Cnot7 – CCR4-NOT transcription complex subunit 7, Rattus norvegicus [B3DMA5]

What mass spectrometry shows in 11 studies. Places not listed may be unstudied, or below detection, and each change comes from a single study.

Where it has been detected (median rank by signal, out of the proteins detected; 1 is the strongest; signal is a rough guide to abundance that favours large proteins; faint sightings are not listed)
- RCS cells: #1500 of 3400 (1 study)
- INS-1E cells: #3200 of 10000 (1 study)
- spermatids: #2300 of 4200 (1 study)
- Sertoli cells: #2300 of 4400 (1 study)
- cultured neuronal cells: #2900 of 6300 (1 study)
- spermatocytes: #2500 of 4300 (1 study)
- INS-1 cells: #3100 of 5000 (1 study)
- cerebellum molecular layer: #3500 of 5100 (1 study)
- neurointermediate lobe of pituitary: #4300 of 7400 (2 studies, 3400 to 5200)
- heart primordium: #4200 of 7200 (1 study)
- primitive heart tube: #4300 of 7100 (1 study)
- NR8383 cells: #4000 of 6000 (1 study)
- testis: #3900 of 5600 (1 study)

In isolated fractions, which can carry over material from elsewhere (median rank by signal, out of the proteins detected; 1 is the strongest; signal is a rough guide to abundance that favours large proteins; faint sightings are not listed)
- INS-1E cells, membranes: #2000 of 9300 (1 study)
- INS-1E cells, nucleus: #2200 of 9300 (1 study)

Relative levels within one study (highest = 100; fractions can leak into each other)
- fractions of INS-1E cells: nucleus 100, membranes 99, whole 57, cytoplasm 25

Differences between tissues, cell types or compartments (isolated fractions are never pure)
- cytoplasm vs total lysate, in Rattus norvegicus INS-1E cells: 2.7× lower (n=3)
- nucleus vs total lysate, in Rattus norvegicus INS-1E cells: 1.7× higher (n=3)